Title: Mus musculus P4ha3 (Prolyl 4-hydroxylase subunit alpha-3) [Q6W3F0]

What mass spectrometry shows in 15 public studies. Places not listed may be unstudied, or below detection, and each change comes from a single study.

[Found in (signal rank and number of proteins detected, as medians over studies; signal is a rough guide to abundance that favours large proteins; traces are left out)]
- calvarial osteoblasts — #2000 of 4800 (1 study)
- fibroblasts — #2600 of 7900 (1 study)
- NIH-3T3 cells — #2600 of 6800 (1 study)
- embryonic fibroblasts — #2600 of 6400 (10 studies, middle half 2200 to 3500)
- pericytes — #3000 of 5000 (1 study)
- cytotoxic T cells — #4000 of 6600 (1 study)

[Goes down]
- day 3 vs day 0 of reprogramming, wild-type — mouse embryonic fibroblasts and early iPSC colonies during reprogramming with Yamanaka factors — 2.8× (n=3)
- day 3 vs day 0 of reprogramming, CYLD-deficient — mouse embryonic fibroblasts and early iPSC colonies during reprogramming with Yamanaka factors — 1.7× (n=3)